RIOK1, Serine/threonine-protein kinase RIO1, Homo sapiens [Q9BRS2] (entries 1 to 202 of 405)

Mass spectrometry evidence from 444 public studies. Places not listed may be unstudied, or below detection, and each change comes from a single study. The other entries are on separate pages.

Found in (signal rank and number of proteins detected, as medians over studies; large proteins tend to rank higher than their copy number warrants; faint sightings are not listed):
- embryoid bodies — no. 1400 of 7200 (1 study)
- HL-60 cells — no. 1400 of 5700 (3 studies, 1300 to 2800)
- diffuse intrinsic pontine glioma cells — no. 1100 of 3800 (1 study)
- Flp-In T-REx 293 cells — no. 1800 of 8300 (1 study)
- KM12C cells — no. 1700 of 6800 (1 study)
- KM12SM cells — no. 1700 of 6700 (1 study)
- osteosarcoma cells — no. 1700 of 7100 (1 study)
- KG-1 cells — no. 1600 of 6000 (1 study)
- NCI-H1975 cells — no. 1900 of 7900 (1 study)
- SK-MEL-147 cells — no. 1900 of 8000 (1 study)
- Flp-In 293 cells — no. 1900 of 7700 (1 study)
- SNU-C5 cells (Homo sapiens with Escherichia coli) — no. 2200 of 9100 (1 study)
- SNU-C5 cells — no. 2100 of 8000 (1 study)
- foreskin fibroblasts — no. 2000 of 7200 (1 study)
- A549-ACE2 cells (Homo sapiens with Severe acute respiratory syndrome coronavirus 2) — no. 1900 of 5700 (2 studies, 1800 to 1900)
- SK-MEL-2 cells — no. 2000 of 6600 (1 study)
- imBMEP-A cells — no. 1500 of 3500 (1 study)
- BLM cells — no. 2300 of 7700 (1 study)
- T-ALL cells — no. 2300 of 7500 (1 study)
- JeKo-1 cells — no. 2000 of 5500 (1 study)
- HEK293 Flp-In cells — no. 2400 of 8400 (1 study)
- giant cell tumor of bone cells — no. 2200 of 7000 (1 study)
- UM-UC-3 cells — no. 1900 of 5200 (1 study)
- OVCAR-8 cells — no. 2100 of 6300 (2 studies, 2000 to 2200)
- Jurkat cells — no. 2200 of 6700 (12 studies, middle half 1700 to 2700)
- NALM-6 cells — no. 2500 of 8100 (1 study)
- A549-ACE2 cells — no. 2100 of 5700 (2 studies, 1900 to 2200)
- GP2d cells — no. 2200 of 6200 (1 study)
- MEL202 R625G-DEG cells — no. 2500 of 7900 (1 study)
- HEK293T cells — no. 2200 of 5700 (35 studies, middle half 1700 to 2700)
- SKM-1 cells — no. 2200 of 6000 (1 study)
- ovarian clear cell carcinoma cells — no. 2300 of 6100 (1 study)
- trophectoderm-like cells — no. 2700 of 8600 (1 study)
- A431 cells — no. 2600 of 7900 (1 study)
- UT-7 cells — no. 2300 of 5900 (1 study)
- MelJuSo cells — no. 2500 of 6700 (1 study)
- K562 cells — no. 2400 of 6200 (19 studies, middle half 2100 to 2900)
- iPSC-derived dopaminergic neurons — no. 2800 of 8800 (1 study)
- 451Lu cells — no. 1900 of 4000 (1 study)
- RC-K8 cells — no. 2700 of 7800 (1 study)
- MD55A3 cells — no. 2700 of 7700 (1 study)
- T-REx-293 cells — no. 2600 of 7100 (2 studies, 2000 to 3200)
- HEK293 cells — no. 2600 of 7100 (32 studies, middle half 2100 to 3200)
- T cells — no. 2000 of 4200 (2 studies, 1800 to 2300)
- HEK293T cells (Homo sapiens with Severe acute respiratory syndrome coronavirus 2) — no. 2300 of 5200 (1 study)
- MDA-MB-468 cells — no. 2500 of 6200 (4 studies, 2300 to 2600)
- 143B cells — no. 2100 of 4500 (1 study)
- HT-1080 cells — no. 2500 of 6200 (4 studies, 1900 to 3600)
- RKO cells — no. 2600 of 6500 (6 studies, 1900 to 3200)
- CHME3 cells — no. 2000 of 3800 (1 study)
- pancreatic cancer cells — no. 2700 of 7000 (2 studies, 2500 to 2800)
- AML cells — no. 2500 of 6000 (3 studies, 250 to 3100)
- bone marrow mesenchymal stem cells — no. 2700 of 7100 (1 study)
- HCT-15 cells — no. 2400 of 5400 (1 study)
- Kasumi-1 cells — no. 2100 of 4200 (3 studies, 1900 to 3400)
- BT-474 cells — no. 2900 of 8000 (2 studies, 440 to 5400)
- KBM-7 cells — no. 2900 of 7500 (1 study)
- mammary epithelial and breast cancer cell lines — no. 2200 of 4300 (1 study)
- JJN-3 cells — no. 3100 of 8400 (1 study)
- LP-1 cells — no. 3000 of 8100 (1 study)
- AMO-1 cells — no. 2400 of 5300 (1 study)
- MM6 cells — no. 2600 of 5900 (1 study)
- kidney tubular epithelial cells — no. 3200 of 9200 (1 study)
- H1299 cells — no. 3000 of 7500 (2 studies, 2900 to 3000)
- KG-1a cells — no. 2600 of 6000 (1 study)
- HCT116 cells — no. 2700 of 6300 (21 studies, middle half 2400 to 3200)
- cancer cell lines — no. 2800 of 6900 (2 studies, 1700 to 4000)
- K029A cells — no. 2800 of 6600 (1 study)
- bladder cancer cell lines — no. 2400 of 4900 (1 study)
- SW620 cells — no. 2800 of 6800 (3 studies, 1200 to 3200)
- 22Rv1 cells — no. 2800 of 6700 (3 studies, 2100 to 3600)
- A673 cells — no. 2700 of 5900 (2 studies, 1900 to 3400)
- MDA-MB-231 cells — no. 2800 of 6400 (12 studies, middle half 2300 to 3400)
- Mono-Mac-6 cells — no. 2700 of 6000 (1 study)
- SK-N-BE(2) cells (Homo sapiens with Human alphaherpesvirus 3) — no. 2600 of 5600 (1 study)
- testis — no. 2700 of 5700 (1 study)
- iPSC-derived neurons — no. 3200 of 8100 (3 studies, 2900 to 5200)
- DKFZ-BT40 cells — no. 2700 of 5600 (1 study)
- OCI-Ly1 cells — no. 3200 of 7900 (1 study)
- hematopoietic stem cells — no. 2100 of 3500 (1 study)
- SCC13 cells — no. 2300 of 4400 (1 study)
- SK-MEL-239 cells — no. 2400 of 4700 (1 study)
- tumor pericytes — no. 2700 of 5600 (1 study)
- MOLT-4 cells — no. 2700 of 5600 (2 studies, 2600 to 2800)
- EGI-1 cells — no. 2800 of 5800 (1 study)
- A375R cells — no. 2700 of 5600 (1 study)
- LM2 cells — no. 3100 of 7400 (1 study)
- mesenchymal stem cells — no. 3000 of 6900 (2 studies, 2300 to 3800)
- A375 cells — no. 2900 of 6200 (10 studies, middle half 2600 to 3100)
- DAOY cells — no. 2800 of 5900 (2 studies, 2700 to 2900)
- NCI-H929 cells — no. 3400 of 8500 (1 study)
- Ramos cells — no. 2700 of 5500 (4 studies, 2100 to 3400)
- fibroblasts — no. 3000 of 6800 (1 study)
- PLB-985 cells — no. 2800 of 5900 (1 study)
- SUP-T1 cells — no. 2100 of 3100 (1 study)
- SW480 cells — no. 3200 of 7400 (4 studies, 1500 to 4900)
- A1847 cells — no. 2500 of 4400 (1 study)
- BxPC-3 cells — no. 2200 of 3400 (2 studies, 2100 to 2200)
- HAP1 cells — no. 3200 of 7100 (8 studies, middle half 2800 to 3700)
- TEX cells — no. 3100 of 6800 (1 study)
- OECM-1 cells — no. 3100 of 6700 (1 study)
- MCF10A cells — no. 3200 of 7300 (4 studies, 2500 to 4300)
- osteoblasts — no. 3200 of 7100 (1 study)
- metastatic pancreatic ductal adenocarcinoma tumor — no. 3200 of 7000 (1 study)
- lymphoma cell lines — no. 3700 of 9100 (1 study)
- HPB-ALL cells — no. 2200 of 3200 (1 study)
- RS4;11 cells — no. 2900 of 5800 (1 study)
- NCI-H2030 cells — no. 3100 of 6200 (1 study)
- EOL-1 cells — no. 3000 of 5900 (1 study)
- LS180 cells — no. 4100 of 11000 (1 study)
- 293T cells (Homo sapiens with Severe acute respiratory syndrome coronavirus 2) — no. 3400 of 7600 (1 study)
- RPMI-8226 cells — no. 3100 of 6200 (2 studies, 2200 to 3900)
- OCI-AML2 cells — no. 2900 of 5200 (2 studies, 2600 to 3100)
- iPSC-derived cardiomyocytes — no. 3200 of 6500 (3 studies, 1600 to 6300)
- QBI-293 cells — no. 3300 of 7000 (1 study)
- DLD-1 cells — no. 3800 of 8900 (3 studies, 3700 to 4200)
- OCI-AML3 cells — no. 2900 of 5200 (2 studies, 2700 to 3100)
- 293T cells — no. 3500 of 7600 (1 study)
- NLF cells — no. 2400 of 3600 (1 study)
- NCI-H23 cells — no. 3000 of 5400 (2 studies, 1500 to 4500)
- GSC456 glioblastoma stem cells — no. 3400 of 7000 (1 study)
- U1 cells (Homo sapiens with Human immunodeficiency virus 1) — no. 3200 of 6400 (1 study)
- SUM159PT cells — no. 3000 of 5600 (5 studies, 2500 to 3700)
- HFFF2 cells (Homo sapiens with Human betaherpesvirus 5) — no. 3300 of 6800 (1 study)
- HepG2 cells — no. 3500 of 7400 (14 studies, middle half 3200 to 4000)
- KM12L4a cells — no. 3000 of 5600 (1 study)
- H460 cells — no. 3300 of 6500 (1 study)
- 1321N1 cells — no. 4300 of 11000 (1 study)
- H9 embryonic stem cells — no. 2800 of 4600 (1 study)
- naive T cells — no. 3000 of 5400 (1 study)
- SaOS-2 cells — no. 3400 of 7000 (1 study)
- BT-549 cells — no. 3600 of 7500 (1 study)
- HBEC3-KT cells — no. 2800 of 4600 (1 study)
- NCI-H1568 cells — no. 3500 of 7200 (1 study)
- MEG-01 cells — no. 3500 of 7300 (2 studies, 2500 to 4600)
- embryonic stem cells — no. 3700 of 8100 (4 studies, 2100 to 4100)
- SK-MEL-28 cells — no. 4400 of 11000 (1 study)
- A2780 cells — no. 3600 of 7600 (2 studies, 3100 to 4200)
- SIG-M5 cells — no. 3200 of 5800 (1 study)
- OCI-AML5 cells — no. 3200 of 5900 (1 study)
- Caco-2 cells — no. 2900 of 4800 (2 studies, 1500 to 4300)
- NB4 cells — no. 3300 of 6000 (1 study)
- NB1 cells — no. 3800 of 8300 (2 studies, 3000 to 4700)
- MCF-7 cells — no. 3600 of 7400 (9 studies, middle half 3300 to 4200)
- colon cancer cells — no. 3300 of 6100 (1 study)
- SD-1 cells — no. 3200 of 5700 (1 study)
- fibroblasts (Homo sapiens with Human betaherpesvirus 5) — no. 3500 of 6900 (1 study)
- SK-N-BE(2) cells — no. 3500 of 6600 (2 studies, 3200 to 3800)
- induced pluripotent stem cells — no. 3800 of 7800 (11 studies, middle half 3300 to 4400)
- pluripotent stem cells — no. 3200 of 5600 (1 study)
- memory T cells — no. 3200 of 5500 (1 study)
- THP-1 macrophages — no. 3600 of 7100 (1 study)
- MOLM-13 cells — no. 3800 of 7600 (2 studies, 3500 to 4000)
- LS174T cells — no. 3300 of 6000 (1 study)
- SK-N-BE(2)-C cells — no. 3000 of 4700 (1 study)
- MM.1S cells — no. 3600 of 6800 (5 studies, 2400 to 4700)
- THP-1 macrophages (Homo sapiens with Vaccinia virus) — no. 3700 of 7200 (1 study)
- HFFF2 cells — no. 3600 of 6700 (1 study)
- DKFZ-BT66 cells — no. 3300 of 5700 (1 study)
- PL-21 cells — no. 3300 of 5700 (1 study)
- U937 cells — no. 3400 of 6100 (4 studies, 2900 to 3500)
- HFFF-TERT fibroblasts (Homo sapiens with human cytomegalovirus) — no. 3700 of 7300 (1 study)
- ML-2 cells — no. 3300 of 5800 (1 study)
- MIA PaCa-2 cells — no. 3600 of 6500 (6 studies, 3000 to 4100)
- SH-SY5Y cells — no. 3800 of 7500 (11 studies, middle half 3300 to 4600)
- SET-2 cells — no. 3400 of 5900 (1 study)
- KCNR cells — no. 4200 of 8700 (1 study)
- OPM-2 cells — no. 4000 of 8100 (1 study)
- SW1990 cells — no. 3800 of 7000 (1 study)
- cultured cancer cells — no. 4100 of 8300 (1 study)
- fibroblasts (Homo sapiens with human cytomegalovirus) — no. 3700 of 6600 (1 study)
- A549 cells (Homo sapiens with Influenza A virus) — no. 4300 of 8800 (2 studies, 3500 to 5100)
- MDA-MB-231-LM2 cells — no. 3400 of 5600 (1 study)
- HMC3 cells — no. 4100 of 8200 (1 study)
- lentoid bodies — no. 4300 of 8700 (1 study)
- NT2-D1 cells — no. 3200 of 4800 (1 study)
- HUVEC-CS cells — no. 3600 of 5900 (1 study)
- Huh7 cells (Homo sapiens with Severe acute respiratory syndrome coronavirus 2) — no. 4000 of 7600 (1 study)
- A549 cells (Homo sapiens with Simian adenovirus Y25 with Severe acute respiratory syndrome coronavirus 2) — no. 3700 of 6400 (1 study)
- U2OS cells — no. 4100 of 7800 (4 studies, 3700 to 5000)
- OV81.2 cells — no. 4000 of 7200 (1 study)
- THP-1 cells — no. 3700 of 6100 (6 studies, 2800 to 4100)
- Mast97 cells — no. 4400 of 8700 (1 study)
- LM3 cells — no. 3400 of 5300 (1 study)
- EA.hy926 cells — no. 4200 of 7900 (2 studies, 4000 to 4400)
- Merkel cell carcinoma xenograft tumor (Homo sapiens with Mus musculus) — no. 4900 of 11000 (1 study)
- D283 Med cells — no. 4700 of 9600 (1 study)
- PSN1 cells — no. 4500 of 8900 (1 study)
- WM239A cells — no. 4000 of 7200 (1 study)
- HFFF-TERT fibroblasts (Homo sapiens with Human betaherpesvirus 5) — no. 4000 of 7000 (2 studies, 2900 to 5100)
- MAST109 cells — no. 4500 of 8700 (1 study)
- HEL92.1.7 cells — no. 3700 of 5800 (1 study)
- neural progenitor cells — no. 4200 of 7500 (2 studies, 3600 to 4700)
- ME-1 cells — no. 3700 of 5800 (1 study)
- skin fibroblasts — no. 4100 of 7300 (2 studies, 3500 to 4800)
- patient-derived tumoroids — no. 3900 of 6600 (1 study)
- TIG-3 cells — no. 3900 of 6700 (1 study)
- cultured breast cell line — no. 4000 of 6900 (1 study)
- A549 cells — no. 4100 of 7300 (13 studies, middle half 3900 to 4500)
- HaCaT cells — no. 4600 of 9000 (2 studies, 4200 to 5000)
- PANC-1 cells — no. 4100 of 7200 (4 studies, 3500 to 5100)
- Ishikawa cells — no. 4000 of 6800 (1 study)